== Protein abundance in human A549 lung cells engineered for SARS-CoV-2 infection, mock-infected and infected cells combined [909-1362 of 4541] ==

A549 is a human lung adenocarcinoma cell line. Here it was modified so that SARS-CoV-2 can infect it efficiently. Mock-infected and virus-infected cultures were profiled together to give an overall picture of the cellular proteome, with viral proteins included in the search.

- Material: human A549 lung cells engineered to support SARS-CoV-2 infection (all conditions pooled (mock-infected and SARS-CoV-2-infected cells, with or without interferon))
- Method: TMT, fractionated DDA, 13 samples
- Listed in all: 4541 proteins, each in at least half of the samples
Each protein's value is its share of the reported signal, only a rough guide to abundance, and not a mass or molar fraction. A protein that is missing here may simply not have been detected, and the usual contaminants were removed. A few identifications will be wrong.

CHCHD3: 260 ppm; NPLOC4: 260 ppm; ATP2B1: 260 ppm; OCIAD1: 260 ppm; SF3A2: 260 ppm; S100A13: 250 ppm; FUBP3: 250 ppm; CAPZA1: 250 ppm; MTHFD1L: 250 ppm; RPL36A: 250 ppm; SRSF3: 250 ppm; ESYT1: 250 ppm; ELOC: 250 ppm; PPID: 250 ppm; PACSIN2: 250 ppm; ZC3H15: 250 ppm; ETF1: 250 ppm; CNP: 250 ppm; ADSL: 250 ppm; NUP214: 250 ppm.
ACTR1A: 250 ppm; AP2M1: 250 ppm; LGALS3: 250 ppm; UGP2: 250 ppm; SNX2: 250 ppm; LMCD1: 250 ppm; PFN2: 250 ppm; MRPS22: 250 ppm; ACOT7: 250 ppm; ATP5PB: 250 ppm; PSMB5: 250 ppm; VDAC3: 250 ppm; ITGA6: 250 ppm; FLOT2: 250 ppm; KHDRBS1: 250 ppm; BCLAF1: 250 ppm; SNRPN: 250 ppm; EIF3I: 250 ppm; S100A6: 250 ppm; EIF2AK2: 250 ppm.
TES: 250 ppm; GLG1: 250 ppm; PTRHD1: 250 ppm; STAT3: 250 ppm; CAMK2D: 250 ppm; ATP6V1B2: 250 ppm; ATP6V1A: 240 ppm; SCRN1: 240 ppm; PSPC1: 240 ppm; USP7: 240 ppm; GFM1: 240 ppm; EIF2A: 240 ppm; NCAPH: 240 ppm; GFPT1: 240 ppm; PALLD: 240 ppm; PDXK: 240 ppm; ZNF326: 240 ppm; MRPS9: 240 ppm; VPS4B: 240 ppm; SRP19: 240 ppm.
NDUFV1: 240 ppm; U2AF1: 240 ppm; PRMT5: 240 ppm; PSMA3: 240 ppm; PPME1: 240 ppm; LAMB1: 240 ppm; UBTF: 240 ppm; HMGN2: 240 ppm; SON: 240 ppm; SLC1A5: 240 ppm; NAXE: 240 ppm; SEPTIN11: 240 ppm; MRTO4: 240 ppm; SYAP1: 240 ppm; 9b from Severe acute respiratory syndrome coronavirus 2: 240 ppm; MID1: 240 ppm; TBCE: 230 ppm; GRWD1: 230 ppm; NUP93: 230 ppm; GGCT: 230 ppm.
UTP14A: 230 ppm; SRSF9: 230 ppm; UFD1: 230 ppm; GOLGA3: 230 ppm; CTSB: 230 ppm; EEF1A2: 230 ppm; TAF15: 230 ppm; DNAJC9: 230 ppm; BCCIP: 230 ppm; SUPT5H: 230 ppm; ELOB: 230 ppm; CRK: 230 ppm; PSMB3: 230 ppm; CHMP4B: 230 ppm; RAE1: 230 ppm; AP2A1: 230 ppm; ARF1/ARF3: 230 ppm; H3C15: 230 ppm; MCCC2: 230 ppm; JPT1: 230 ppm.
COPS2: 230 ppm; ARHGAP1: 230 ppm; NDUFA10: 230 ppm; EPHX1: 220 ppm; DDX54: 220 ppm; MPST: 220 ppm; UBR4: 220 ppm; PAFAH1B3: 220 ppm; PSMB7: 220 ppm; GCLM: 220 ppm; CARS1: 220 ppm; NUFIP2: 220 ppm; MPHOSPH10: 220 ppm; MTDH: 220 ppm; EPHA2: 220 ppm; PRPF40A: 220 ppm; NENF: 220 ppm; DUT: 220 ppm; PBDC1: 220 ppm; TFAM: 220 ppm.
RTN4: 220 ppm; H2BC11: 220 ppm; ASNS: 220 ppm; PFDN5: 220 ppm; TWF1: 220 ppm; NMES1: 220 ppm; MGST1: 220 ppm; MESD: 220 ppm; TMED10: 220 ppm; GLO1: 220 ppm; SRP9: 220 ppm; NAT10: 220 ppm; TPPP3: 210 ppm; HKDC1: 210 ppm; SLC25A24: 210 ppm; MRPS7: 210 ppm; EIF3J: 210 ppm; THUMPD1: 210 ppm; PSMB4: 210 ppm; ACOT1/ACOT2: 210 ppm.
DDX27: 210 ppm; ATP5PF: 210 ppm; ITGA2: 210 ppm; DLST: 210 ppm; MCU: 210 ppm; DARS1: 210 ppm; SARS2: 210 ppm; BOLA2: 210 ppm; RPL37A: 210 ppm; PRPF3: 210 ppm; IDH2: 210 ppm; HMGA1: 210 ppm; IMUP: 210 ppm; EIF4A3: 210 ppm; MARCKS: 210 ppm; NDUFA8: 210 ppm; DBNL: 210 ppm; PGLS: 210 ppm; ATOX1: 210 ppm; PARP4: 210 ppm.
DYNLL1: 210 ppm; ENAH: 210 ppm; RPL29: 210 ppm; TARDBP: 210 ppm; DUSP3: 210 ppm; RPS26/RPS26P11: 210 ppm; PDS5A: 210 ppm; PFDN4: 210 ppm; RPRD1B: 210 ppm; PCNP: 210 ppm; SRSF6: 210 ppm; NUP153: 210 ppm; DHX29: 210 ppm; GPD2: 210 ppm; SUGT1: 210 ppm; EIF3F: 210 ppm; TRIM47: 210 ppm; RAB11B/RAB11A: 210 ppm; SUMO2: 210 ppm; SNRPB2: 210 ppm.
TXLNA: 200 ppm; HACD3: 200 ppm; SUCLG1: 200 ppm; SEC23IP: 200 ppm; MYEF2: 200 ppm; MAT2B: 200 ppm; UMPS: 200 ppm; EDC4: 200 ppm; MYDGF: 200 ppm; FHL2: 200 ppm; VPS29: 200 ppm; AP3B1: 200 ppm; PDLIM7: 200 ppm; EIF3L: 200 ppm; LRRC47: 200 ppm; NUDT21: 200 ppm; PDHA1: 200 ppm; RBM4/RBM4B: 200 ppm; ARL3: 200 ppm; PYCR2: 200 ppm.
HSDL2: 200 ppm; OGDH: 200 ppm; USP10: 200 ppm; CDV3: 200 ppm; SARNP: 200 ppm; FXR1: 200 ppm; RRM1: 200 ppm; SLTM: 200 ppm; FAF2: 200 ppm; PSMD5: 200 ppm; CHMP2B: 200 ppm; CNBP: 200 ppm; NDUFA9: 200 ppm; IDH3B: 200 ppm; RUFY1: 200 ppm; GMFB: 200 ppm; DRG1: 200 ppm; HSPA4L: 200 ppm; ALDH1B1: 200 ppm; OAS3: 200 ppm.
TTC1: 200 ppm; CPPED1: 200 ppm; TIGAR: 200 ppm; RNF20: 190 ppm; RCC1: 190 ppm; ITGA3: 190 ppm; RPAP3: 190 ppm; EPS8L2: 190 ppm; S100A16: 190 ppm; ENO2: 190 ppm; NUCB2: 190 ppm; SMAP: 190 ppm; BCAP31: 190 ppm; TACC1: 190 ppm; BOP1: 190 ppm; TXNDC12: 190 ppm; DDOST: 190 ppm; IPO4: 190 ppm; SUMF2: 190 ppm; SLC12A2: 190 ppm.
FKBP1A: 190 ppm; NDUFV2: 190 ppm; UBE2O: 190 ppm; NOMO1/NOMO3/NOMO2: 190 ppm; TCERG1: 190 ppm; DYNC1LI2: 190 ppm; MTHFS: 190 ppm; CRIP2: 190 ppm; MYO15B: 190 ppm; GET3: 190 ppm; RPS27L: 190 ppm; GATD3: 190 ppm; RBM12: 190 ppm; COX6B1: 190 ppm; RACGAP1: 190 ppm; SEC23A: 190 ppm; TOR1AIP1: 190 ppm; HNRNPLL: 190 ppm; DNM2: 190 ppm; POLR2A: 190 ppm.
AIP: 190 ppm; TFG: 190 ppm; SAP18: 190 ppm; PSMD13: 190 ppm; RRP12: 190 ppm; ACAA1: 190 ppm; PPP5C: 190 ppm; EDF1: 190 ppm; RPS21: 180 ppm; AIMP2: 180 ppm; RAB6A: 180 ppm; PNN: 180 ppm; BPNT1: 180 ppm; MAP2K2: 180 ppm; LIMS1/LIMS2: 180 ppm; GPS1: 180 ppm; ZNF638: 180 ppm; IKBIP: 180 ppm; DYNC1LI1: 180 ppm; MRPL11: 180 ppm.
PNPT1: 180 ppm; SWAP70: 180 ppm; SRSF2: 180 ppm; H1-2: 180 ppm; PYGL: 180 ppm; CNPY2: 180 ppm; PRPS1: 180 ppm; TK1: 180 ppm; CAT: 180 ppm; HNRNPH2: 180 ppm; TOMM34: 180 ppm; CAV1: 180 ppm; SH3GL1: 180 ppm; SRSF5: 180 ppm; UBE2I: 180 ppm; PTPN12: 180 ppm; SLC4A1AP: 180 ppm; RAVER1: 180 ppm; ILK: 180 ppm; MTHFD2: 180 ppm.
FAM98A: 180 ppm; TMEM263: 180 ppm; DNMT1: 180 ppm; SNW1: 180 ppm; GOLGA5: 180 ppm; GFPT2: 180 ppm; SEC22B: 180 ppm; PRPF31: 180 ppm; PSMB2: 180 ppm; AP1M1: 180 ppm; WASHC2C: 180 ppm; CCAR1: 180 ppm; PITPNA: 180 ppm; NDUFB10: 180 ppm; IGBP1: 180 ppm; TSR1: 180 ppm; ACACA: 180 ppm; PXN: 170 ppm; DNAJB11: 170 ppm; METAP1: 170 ppm.
BZW1: 170 ppm; NUDT2: 170 ppm; ADNP: 170 ppm; NTPCR: 170 ppm; NUP98: 170 ppm; GALK1: 170 ppm; FN1: 170 ppm; NNT: 170 ppm; NNMT: 170 ppm; CPOX: 170 ppm; ARPC4: 170 ppm; KIF4A: 170 ppm; COX7A2: 170 ppm; SRC: 170 ppm; ECPAS: 170 ppm; ME1: 170 ppm; PEPD: 170 ppm; CORO1B: 170 ppm; PFDN2: 170 ppm; PSMD10: 170 ppm.
FAM107B: 170 ppm; NUTF2: 170 ppm; NDUFS3: 170 ppm; GRSF1: 170 ppm; BRK1: 170 ppm; DYNC1I2: 170 ppm; AGK: 170 ppm; STAM: 170 ppm; ATP6V1E1: 170 ppm; FLOT1: 170 ppm; DNAJC8: 170 ppm; CIT: 170 ppm; NIFK: 170 ppm; CUL4B: 170 ppm; PTGES2: 170 ppm; TOP2B: 170 ppm; ACADM: 170 ppm; PSAP: 170 ppm; GNAI3: 170 ppm; PIN1: 170 ppm.
CLTB: 170 ppm; PAPSS1: 170 ppm; MSH2: 170 ppm; HK1: 160 ppm; MRPL39: 160 ppm; MRPL1: 160 ppm; CLINT1: 160 ppm; JPT2: 160 ppm; CSNK2A1/CSNK2A3: 160 ppm; PCBD1: 160 ppm; FKBP2: 160 ppm; BAG2: 160 ppm; APRT: 160 ppm; STX7: 160 ppm; SERPINB9: 160 ppm; RPA3: 160 ppm; EXOSC10: 160 ppm; POF1B: 160 ppm; RALB: 160 ppm; GOLPH3: 160 ppm.
RAB18: 160 ppm; PGRMC1: 160 ppm; LYPLA1: 160 ppm; HSD17B12: 160 ppm; PAFAH1B2: 160 ppm; NSA2: 160 ppm; MIA3: 160 ppm; PRP4K: 160 ppm; KPNA4: 160 ppm; NHP2: 160 ppm; SNRPF: 160 ppm; SHMT1: 160 ppm; ACTL6A: 160 ppm; OCIAD2: 160 ppm; TXNDC17: 160 ppm; MRPS23: 160 ppm; LIG1: 160 ppm; EARS2: 160 ppm; RRP1B: 160 ppm; SULT1A4/SULT1A3: 160 ppm.
CSNK2B: 160 ppm; RHOG: 160 ppm; NT5E: 160 ppm; SLIRP: 160 ppm; EFL1: 160 ppm; UBFD1: 160 ppm; HSPBP1: 160 ppm; SORD: 160 ppm; SNRPA: 160 ppm; SERPINE1: 160 ppm; PLA2G4A: 160 ppm; RBM8A: 160 ppm; SRSF11: 160 ppm; ADI1: 160 ppm; TOMM40: 160 ppm; HINT2: 150 ppm; NDUFS6: 150 ppm; USP9X: 150 ppm; MAGED2: 150 ppm; GNG12: 150 ppm.
GDI1: 150 ppm; DCTN4: 150 ppm; SUPT6H: 150 ppm; PLOD1: 150 ppm; HIBADH: 150 ppm; CDC73: 150 ppm; CRIP1: 150 ppm; HECTD1: 150 ppm; PPA2: 150 ppm; SF3B6: 150 ppm; PPP1R14B: 150 ppm; TP53BP1: 150 ppm; CD2BP2: 150 ppm; NFKB1: 150 ppm; EXOSC6: 150 ppm; RAB21: 150 ppm; PPIF: 150 ppm; ERP44: 150 ppm; NDUFA5: 150 ppm; OPA1: 150 ppm.
DIS3: 150 ppm; DHX36: 150 ppm; AKAP13: 150 ppm; SEC24C: 150 ppm; EMD: 150 ppm; MRPL45: 150 ppm; G3BP2: 150 ppm; RPN2: 150 ppm; CSK: 150 ppm; TRA2B: 150 ppm; USP8: 150 ppm; CCDC47: 150 ppm; SCRIB: 150 ppm; MYO18A: 150 ppm.